Saccharomyces cerevisiae MYO2, Myosin-2 [P19524]

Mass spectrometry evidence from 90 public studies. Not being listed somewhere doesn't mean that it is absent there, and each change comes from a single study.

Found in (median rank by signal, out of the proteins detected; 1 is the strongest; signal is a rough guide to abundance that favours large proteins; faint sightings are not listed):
cultured cells: rank 720 of 3100 (78 studies, middle half 540 to 1100)
meiotic cells: rank 840 of 2600 (1 study)
colonies: rank 1200 of 2500 (1 study)

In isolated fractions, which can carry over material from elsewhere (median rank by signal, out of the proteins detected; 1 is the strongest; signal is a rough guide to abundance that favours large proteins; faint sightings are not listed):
cultured cells, carbonate-washed membranes: rank 85 of 2900 (1 study)
cultured cells, chromatin: rank 150 of 4300 (2 studies, 120 to 190)
cultured cells, ribosomes: rank 130 of 1900 (1 study)
cultured cells, crude membranes: rank 180 of 3500 (1 study)
cultured cells, nucleus: rank 190 of 3400 (1 study)
cultured cells, ER membranes, Elo3 immunoisolation: rank 220 of 2100 (1 study)
cultured cells, ER membranes, Rtn1 immunoisolation: rank 260 of 1600 (1 study)
cultured cells, vacuolar membrane: rank 390 of 2600 (1 study)
cultured cells, soluble fraction: rank 550 of 2700 (1 study)
cultured cells, insoluble fraction: rank 610 of 3000 (2 studies, 430 to 790)
cultured cells, 24,000 g pellet: rank 700 of 3400 (1 study)
cultured cells, 1,000 g pellet: rank 860 of 3900 (1 study)
cultured cells, 12,000 g pellet: rank 840 of 3600 (1 study)
cultured cells, 6,000 g pellet: rank 1100 of 4000 (1 study)
cultured cells, 3,000 g pellet: rank 1100 of 3900 (1 study)
cultured cells, mitochondria: rank 1200 of 4100 (1 study)

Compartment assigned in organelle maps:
actin-associated (UniProt gives bud neck and bud tip): yeast cells
actin cytoskeleton (UniProt gives bud neck and bud tip): yeast cells

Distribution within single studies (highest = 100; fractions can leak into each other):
fractions of cultured cells: carbonate-washed membranes 100, ER membranes, Rtn1 immunoisolation 95, crude membranes 57, whole 40
fractions of cultured cells: 1,000 g pellet 100, 24,000 g pellet 82, 3,000 g pellet 81, 6,000 g pellet 76, down to 78,000 g pellet 47

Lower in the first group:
soluble fraction of Saccharomyces cerevisiae cultures | 46 °C for 30 min vs 25 °C | 3.9× (n=3)
chromatin fraction of alpha-factor G1-arrested Saccharomyces cerevisiae cells | Zeocin vs untreated, in wild-type cells | 1.6× (n=3)

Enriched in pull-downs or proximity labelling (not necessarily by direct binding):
FTP affinity purifications from Saccharomyces cerevisiae cells | wild-type uS5-FTP pull-down vs FTP alone | quantified only in uS5 wild type (n=4)
anti-GFP pull-downs from phosphate-starved Saccharomyces cerevisiae cells | GFP-Atg11 pull-down vs GFP alone | 3.4× (n=4)
GFP-Trap pull-downs from baker's yeast cells | Pwp2-GFP pull-down vs GFP alone, both with empty vector | 2.3× (n=4)

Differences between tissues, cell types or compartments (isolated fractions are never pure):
high-speed sedimentation fractions of cross-linked lysate of Saccharomyces cerevisiae cells expressing Myc-tagged Tpk3 | pellet vs supernatant fraction, unstressed | 2.5× lower (n=3)
Saccharomyces cerevisiae cells expressing Elo3 bait grown in SCD complete medium | Elo3-isolated ER membranes vs whole cell lysate | 2.9× higher (n=3)
Saccharomyces cerevisiae cells expressing Rtn1 bait grown in SCD complete medium | Rtn1-isolated ER membranes vs whole cell lysate | 3.3× higher (n=3)

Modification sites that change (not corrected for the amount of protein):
S1121 phosphorylation (P19524): Saccharomyces cerevisiae BY4741 cells | starvation vs exponential growth | 14× lower (n=2)
S1506 phosphorylation (P19524): Saccharomyces cerevisiae wild-type cells grown in synthetic dextrose complete medium | nitrogen starvation vs exponential growth, wild type | 1.8× lower (n=6)
S1507 phosphorylation (P19524): Saccharomyces cerevisiae wild-type cells grown in synthetic dextrose complete medium | nitrogen starvation vs exponential growth, wild type | 1.9× lower (n=6)
S854 phosphorylation (P19524): Saccharomyces cerevisiae cells grown in synthetic dextrose complete medium | rapamycin for 1 h vs untreated, in npr1 deletion cells | 1.5× higher (n=3)
T1132 phosphorylation (P19524): Saccharomyces cerevisiae cells grown in SD medium | PKA inhibitor vs untreated, in exponential growth | 4.2× higher (n=3)
T1132 phosphorylation (P19524): Saccharomyces cerevisiae cells grown in SD medium | heat shock vs exponential growth, both untreated | 7.2× higher (n=3)
T1132 phosphorylation (P19524): Saccharomyces cerevisiae BY4741 cells | starvation vs exponential growth | 3.8× lower (n=2)